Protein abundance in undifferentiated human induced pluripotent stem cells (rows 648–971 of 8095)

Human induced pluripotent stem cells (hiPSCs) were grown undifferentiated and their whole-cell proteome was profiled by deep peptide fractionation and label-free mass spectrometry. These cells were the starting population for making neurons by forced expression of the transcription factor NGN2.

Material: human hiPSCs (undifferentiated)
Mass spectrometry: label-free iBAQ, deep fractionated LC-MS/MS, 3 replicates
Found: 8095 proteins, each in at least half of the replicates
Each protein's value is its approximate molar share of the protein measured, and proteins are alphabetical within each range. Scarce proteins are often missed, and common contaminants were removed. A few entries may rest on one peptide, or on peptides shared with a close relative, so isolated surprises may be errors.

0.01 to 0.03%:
Abl interactor 2 (ABI2); 3-ketoacyl-CoA thiolase, mitochondrial (ACAA2); Apoptotic chromatin condensation inducer in the nucleus (ACIN1); Low molecular weight phosphotyrosine protein phosphatase (ACP1); Fatty acid CoA ligase Acsl3 (ACSL3); Actin-like protein 6A (ACTL6A); Actin-related protein 2 (ACTR2); Alpha-adducin (ADD1).
Beta-adducin (ADD2); Adenylosuccinate synthetase isozyme 2 (ADSS2); Adenosylhomocysteinase 3 (AHCYL2); Adenylate kinase 2, mitochondrial (AK2); Adenylate kinase 4, mitochondrial (AK4); Aldo-keto reductase family 1 member A1 (AKR1A1); Acidic leucine-rich nuclear phosphoprotein 32 family member B (ANP32B); Acidic leucine-rich nuclear phosphoprotein 32 family member E (ANP32E).
Annexin A3 (ANXA3); AP-2 complex subunit mu (AP2M1); Acylamino-acid-releasing enzyme (APEH); Adipocyte plasma membrane-associated protein (APMAP); Adenine phosphoribosyltransferase (APRT); Coatomer subunit delta (ARCN1); Rho GTPase-activating protein 12 (ARHGAP12); AT-rich interactive domain-containing protein 1A (ARID1A).
Actin-related protein 2/3 complex subunit 2 (ARPC2); Actin-related protein 2/3 complex subunit 4 (ARPC4); ATPase family AAA domain-containing protein 3A (ATAD3A); ATP synthase peripheral stalk subunit d, mitochondrial (ATP5PD); V-type proton ATPase catalytic subunit A (ATP6V1A); Ataxin-10 (ATXN10); Zinc-alpha-2-glycoprotein (AZGP1); Brain acid soluble protein 1 (BASP1).
B-cell receptor-associated protein 31 (BCAP31); Complement component 1 Q subcomponent-binding protein, mitochondrial (C1QBP); Calpain-1 catalytic subunit (CAPN1); Histone-arginine methyltransferase CARM1 (CARM1); Cysteine--tRNA ligase, cytoplasmic (CARS1); Cell division control protein 42 homolog (CDC42); Cell division cycle 5-like protein (CDC5L); Cadherin-1 (CDH1).
Calcium homeostasis endoplasmic reticulum protein (CHERP); Cysteine and histidine-rich domain-containing protein 1 (CHORDC1); Anamorsin (CIAPIN1); Clathrin light chain A (CLTA); Clustered mitochondria protein homolog (CLUH); Protein canopy homolog 2 (CNPY2); Coatomer subunit gamma-2 (COPG2); COP9 signalosome complex subunit 4 (COPS4).
Coronin-1C (CORO1C); Coactosin-like protein (COTL1); Cytochrome c oxidase subunit 5A, mitochondrial (COX5A); Cytochrome c oxidase subunit 6C (COX6C); Cleavage and polyadenylation specificity factor subunit 3 (CPSF3); Dihydropyrimidinase-related protein 1 (CRMP1); Quinone oxidoreductase (CRYZ); Casein kinase II subunit alpha (CSNK2A1).
Cysteine and glycine-rich protein 2 (CSRP2); C-terminal-binding protein 2 (CTBP2); Catenin beta-1 (CTNNB1); Dipeptidyl peptidase 1 (CTSC); Cullin-1 (CUL1); Cytochrome c (CYCS); Cytochrome P450 2S1 (CYP2S1); Dynactin subunit 1 (DCTN1).
Dolichyl-diphosphooligosaccharide--protein glycosyltransferase 48 kDa subunit (DDOST); ATP-dependent RNA helicase DDX19A (DDX19A); Protein DEK (DEK); Delta(24)-sterol reductase (DHCR24); ATP-dependent RNA helicase DHX30 (DHX30); Protein diaphanous homolog 1 (DIAPH1); Dihydrolipoyllysine-residue acetyltransferase component of pyruvate dehydrogenase complex, mitochondrial (DLAT); Dihydrolipoyl dehydrogenase, mitochondrial (DLD).
DnaJ homolog subfamily A member 2 (DNAJA2); DnaJ homolog subfamily C member 8 (DNAJC8); Dynamin-1-like protein (DNM1L); Developmental pluripotency-associated protein 4 (DPPA4); Developmentally-regulated GTP-binding protein 1 (DRG1); Desmoglein-2 (DSG2); Desmoplakin (DSP); Destrin (DSTN).
Cytoplasmic dynein 1 light intermediate chain 1 (DYNC1LI1); Enoyl-CoA hydratase, mitochondrial (ECHS1); Enhancer of mRNA-decapping protein 4 (EDC4); Eukaryotic translation initiation factor 1A, Y-chromosomal (EIF1AY); Eukaryotic translation initiation factor 2A (EIF2A); Eukaryotic translation initiation factor 2 subunit 2 (EIF2S2); Eukaryotic translation initiation factor 3 subunit D (EIF3D); Eukaryotic translation initiation factor 3 subunit G (EIF3G).
Eukaryotic translation initiation factor 3 subunit K (EIF3K); Eukaryotic translation initiation factor 3 subunit M (EIF3M); Eukaryotic translation initiation factor 4H (EIF4H); Eukaryotic translation initiation factor 6 (EIF6); Elongin-C (ELOC); Protein enabled homolog (ENAH); Band 4.1-like protein 2 (EPB41L2); Epithelial cell adhesion molecule (EPCAM).
S-formylglutathione hydrolase (ESD); Eukaryotic peptide chain release factor subunit 1 (ETF1); RNA-binding protein EWS (EWSR1); Fermitin family homolog 2 (FERMT2); Peptidyl-prolyl cis-trans isomerase FKBP10 (FKBP10); Gem-associated protein 5 (GEMIN5); Glycine dehydrogenase (decarboxylating), mitochondrial (GLDC); Glyoxalase domain-containing protein 4 (GLOD4).
Guanine nucleotide-binding protein subunit alpha-13 (GNA13); Guanine nucleotide-binding protein-like 3 (GNL3); Golgi membrane protein 1 (GOLM1); Aspartate aminotransferase, cytoplasmic (GOT1); Glypican-4 (GPC4); COP9 signalosome complex subunit 1 (GPS1); Alanine aminotransferase 2 (GPT2); Gelsolin (GSN).
Eukaryotic peptide chain release factor GTP-binding subunit ERF3B (GSPT2); Glutathione reductase, mitochondrial (GSR); General transcription factor 3C polypeptide 2 (GTF3C2); Histone H2A type 2-B (H2AC21); Trifunctional enzyme subunit alpha, mitochondrial (HADHA); Histone acetyltransferase type B catalytic subunit (HAT1); Host cell factor 1 (HCFC1); Potassium/sodium hyperpolarization-activated cyclic nucleotide-gated channel 4 (HCN4).
Histone deacetylase 1 (HDAC1); Hepatoma-derived growth factor (HDGF); HEAT repeat-containing protein 1 (HEATR1); Lymphoid-specific helicase (HELLS); Heterogeneous nuclear ribonucleoprotein U-like protein 1 (HNRNPUL1); Heterogeneous nuclear ribonucleoprotein U-like protein 2 (HNRNPUL2); Isocitrate dehydrogenase [NADP], mitochondrial (IDH2); Importin-7 (IPO7).
Importin-9 (IPO9); Inositol-3-phosphate synthase 1 (ISYNA1); Integrin alpha-6 (ITGA6); Junction plakoglobin (JUP); Lysine-specific histone demethylase 1A (KDM1A); Kinesin-like protein KIF11 (KIF11); Kinesin-like protein KIF1A (KIF1A); Kinesin-1 heavy chain (KIF5B).
Kinesin heavy chain isoform 5C (KIF5C); Kinesin light chain 1 (KLC1); Laminin subunit gamma-1 (LAMC1); Lysosome-associated membrane glycoprotein 1 (LAMP1); DNA ligase 1 (LIG1); Lon protease homolog, mitochondrial (LONP1); Lipopolysaccharide-responsive and beige-like anchor protein (LRBA); Prolow-density lipoprotein receptor-related protein 1 (LRP1).
Leucine-rich repeat-containing protein 59 (LRRC59); Lanosterol synthase (LSS); Putative RNA-binding protein Luc7-like 1 (LUC7L); Leucine zipper protein 1 (LUZP1); Core histone macro-H2A.1 (MACROH2A1); Melanoma-associated antigen D2 (MAGED2); Microtubule-associated protein 2 (MAP2); Myristoylated alanine-rich C-kinase substrate (MARCKS).
MARCKS-related protein (MARCKSL1); Lactadherin (MFGE8); Microsomal glutathione S-transferase 1 (MGST1); Mitochondrial carrier homolog 2 (MTCH2); Monofunctional C1-tetrahydrofolate synthase, mitochondrial (MTHFD1L); Myb-binding protein 1A (MYBBP1A); Unconventional myosin-Ib (MYO1B); N-alpha-acetyltransferase 50 (NAA50).
Nicotinamide phosphoribosyltransferase (NAMPT); Condensin complex subunit 1 (NCAPD2); BOS complex subunit NCLN (NCLN); NADH-ubiquinone oxidoreductase 75 kDa subunit, mitochondrial (NDUFS1); Protein NipSnap homolog 1 (NIPSNAP1); Nucleoside diphosphate kinase B (NME2); Nucleolar complex protein 2 homolog (NOC2L); Nucleolar and coiled-body phosphoprotein 1 (NOLC1).
28S rRNA (cytosine(4447)-C(5))-methyltransferase (NOP2); NSFL1 cofactor p47 (NSFL1C); RNA cytosine C(5)-methyltransferase NSUN2 (NSUN2); Nucleobindin-1 (NUCB1); Nuclear pore complex protein Nup155 (NUP155); Nuclear pore complex protein Nup205 (NUP205); Nuclear pore membrane glycoprotein 210 (NUP210); Nuclear pore complex protein Nup214 (NUP214).
Nuclear pore complex protein Nup98-Nup96 (NUP98); Nuclear transport factor 2 (NUTF2); Ornithine aminotransferase, mitochondrial (OAT); Protein O-GlcNAcase (OGA); Platelet-activating factor acetylhydrolase IB subunit alpha1 (PAFAH1B3); Serine/threonine-protein kinase PAK 2 (PAK2); Protein PALS2 (PALS2); Protein PBDC1 (PBDC1).
Phosphoenolpyruvate carboxykinase [GTP], mitochondrial (PCK2); PEST proteolytic signal-containing nuclear protein (PCNP); 28 kDa heat- and acid-stable phosphoprotein (PDAP1); Pyruvate dehydrogenase E1 component subunit alpha, somatic form, mitochondrial (PDHA1); Pescadillo homolog (PES1); ATP-dependent 6-phosphofructokinase, muscle type (PFKM); ATP-dependent 6-phosphofructokinase, platelet type (PFKP); Serine/threonine-protein phosphatase PGAM5, mitochondrial (PGAM5).
N-acetylmuramoyl-L-alanine amidase (PGLYRP2); Phospholipase A-2-activating protein (PLAA); 5'-3' exonuclease PLD3 (PLD3); Perilipin-3 (PLIN3); Mitochondrial-processing peptidase subunit beta (PMPCB); DNA-directed RNA polymerase II subunit RPB1 (POLR2A); DNA-directed RNA polymerase II subunit RPB2 (POLR2B); NADPH--cytochrome P450 reductase (POR).
Peptidyl-prolyl cis-trans isomerase-like 1 (PPIL1); Protein phosphatase 1 regulatory subunit 12A (PPP1R12A); Serine/threonine-protein phosphatase 2A catalytic subunit beta isoform (PPP2CB); Serine/threonine-protein phosphatase 5 (PPP5C); Peroxiredoxin-5, mitochondrial (PRDX5); Protein arginine N-methyltransferase 5 (PRMT5); Pre-mRNA-processing factor 6 (PRPF6); Protein PRRC2C (PRRC2C).
Proteasome subunit alpha type-2 (PSMA2); 26S proteasome non-ATPase regulatory subunit 12 (PSMD12); 26S proteasome non-ATPase regulatory subunit 14 (PSMD14); 26S proteasome non-ATPase regulatory subunit 8 (PSMD8); Paraspeckle component 1 (PSPC1); Inactive tyrosine-protein kinase 7 (PTK7); Parathymosin (PTMS); Receptor-type tyrosine-protein phosphatase T (PTPRT).
Pseudouridylate synthase 7 homolog (PUS7); Pyrroline-5-carboxylate reductase 1, mitochondrial (PYCR1); Glycogen phosphorylase, brain form (PYGB); Glutamine--tRNA ligase (QARS1); Ras-related protein Rab-15 (RAB15); DNA repair protein RAD50 (RAD50); RNA-binding protein 12 (RBM12); Splicing factor 45 (RBM17).
RNA-binding protein 25 (RBM25); RNA-binding protein 26 (RBM26); Regulator of chromosome condensation (RCC1); Reticulocalbin-1 (RCN1); Radixin (RDX); Replication factor C subunit 2 (RFC2); Rho-related GTP-binding protein RhoN (RND2); Ribonuclease inhibitor (RNH1).
Replication protein A 70 kDa DNA-binding subunit (RPA1); Replication protein A 32 kDa subunit (RPA2); Large ribosomal subunit protein eL32 (RPL32); Large ribosomal subunit protein eL43 (RPL37A); Small ribosomal subunit protein uS19 (RPS15); Small ribosomal subunit protein uS12 (RPS23); Ribonucleoside-diphosphate reductase subunit M2 (RRM2); Ribosomal RNA processing protein 1 homolog B (RRP1B).
RNA transcription, translation and transport factor protein (RTRAF); SUMO-activating enzyme subunit 1 (SAE1); Scaffold attachment factor B2 (SAFB2); Sal-like protein 2 (SALL2); Sal-like protein 4 (SALL4); Small COPII coat GTPase SAR1A (SAR1A); Spliceosome associated factor 3, U4/U6 recycling protein (SART3); Succinate dehydrogenase [ubiquinone] flavoprotein subunit, mitochondrial (SDHA).
Protein transport protein Sec31A (SEC31A); Selenide, water dikinase 1 (SEPHS1); Septin-7 (SEPTIN7); Splicing factor 1 (SF1); Secreted frizzled-related protein 1 (SFRP1); Sideroflexin-1 (SFXN1); Endophilin-A2 (SH3GL1); Monocarboxylate transporter 1 (SLC16A1).
Neutral amino acid transporter B(0) (SLC1A5); Electrogenic aspartate/glutamate antiporter SLC25A13, mitochondrial (SLC25A13); Solute carrier family 2, facilitated glucose transporter member 1 (SLC2A1); SRA stem-loop-interacting RNA-binding protein, mitochondrial (SLIRP); SWI/SNF complex subunit SMARCC1 (SMARCC1); SWI/SNF complex subunit SMARCC2 (SMARCC2); Structural maintenance of chromosomes protein 2 (SMC2); Structural maintenance of chromosomes protein 4 (SMC4).
Spermine synthase (SMS); WD40 repeat-containing protein SMU1 (SMU1); U2 small nuclear ribonucleoprotein A' (SNRPA1); Small nuclear ribonucleoprotein-associated proteins B and B' (SNRPB); Small nuclear ribonucleoprotein F (SNRPF); Sorting nexin-2 (SNX2); Superoxide dismutase [Cu-Zn] (SOD1); Spectrin beta chain, non-erythrocytic 2 (SPTBN2).
Sorcin (SRI); Spermidine synthase (SRM); Signal recognition particle 9 kDa protein (SRP9); Serine/arginine repetitive matrix protein 2 (SRRM2); Serrate RNA effector molecule homolog (SRRT); Signal transducer and activator of transcription 1-alpha/beta (STAT1); Double-stranded RNA-binding protein Staufen homolog 1 (STAU1); Serine/threonine-protein kinase 24 (STK24).
Spermatid perinuclear RNA-binding protein (STRBP); Small ubiquitin-related modifier 1 (SUMO1); Transcription elongation factor SPT5 (SUPT5H); Transforming acidic coiled-coil-containing protein 3 (TACC3); Transgelin-2 (TAGLN2); Tubulin-folding cofactor B (TBCB); Tubulin-specific chaperone D (TBCD); Transcription elongation factor A protein 1 (TCEA1).
Transcription factor A, mitochondrial (TFAM); Transferrin receptor protein 1 (TFRC); Thyroid hormone receptor-associated protein 3 (THRAP3); Transmembrane emp24 domain-containing protein 10 (TMED10); Transmembrane emp24 domain-containing protein 9 (TMED9); Thioredoxin-related transmembrane protein 1 (TMX1); Mitochondrial import receptor subunit TOM70 (TOMM70); DNA topoisomerase 1 (TOP1).
Transformer-2 protein homolog beta (TRA2B); Translin (TSN); Tetratricopeptide repeat protein 1 (TTC1); Tubulin--tyrosine ligase-like protein 12 (TTLL12); Thioredoxin (TXN); SUMO-activating enzyme subunit 2 (UBA2); Ubiquitin-conjugating enzyme E2 D2 (UBE2D2); Ubiquitin-conjugating enzyme E2 K (UBE2K).
NEDD8-conjugating enzyme Ubc12 (UBE2M); (E3-independent) E2 ubiquitin-conjugating enzyme (UBE2O); Ubiquitin-conjugating enzyme E2 variant 1 (UBE2V1); Nucleolar transcription factor 1 (UBTF); UDP-glucose:glycoprotein glucosyltransferase 1 (UGGT1); Uridine 5'-monophosphate synthase (UMPS); Cytochrome b-c1 complex subunit 2, mitochondrial (UQCRC2); Ubiquitin carboxyl-terminal hydrolase 10 (USP10).
Ubiquitin carboxyl-terminal hydrolase 14 (USP14); Ubiquitin carboxyl-terminal hydrolase 7 (USP7); Ubiquitin carboxyl-terminal hydrolase 9X (USP9X); Synaptic vesicle membrane protein VAT-1 homolog (VAT1); Versican core protein (VCAN); Vacuolar protein sorting-associated protein 35 (VPS35); Tryptophan--tRNA ligase, cytoplasmic (WARS1); WD repeat and HMG-box DNA-binding protein 1 (WDHD1).
Exportin-5 (XPO5); Exportin-7 (XPO7); 5'-3' exoribonuclease 2 (XRN2); YTH domain-containing family protein 2 (YTHDF2).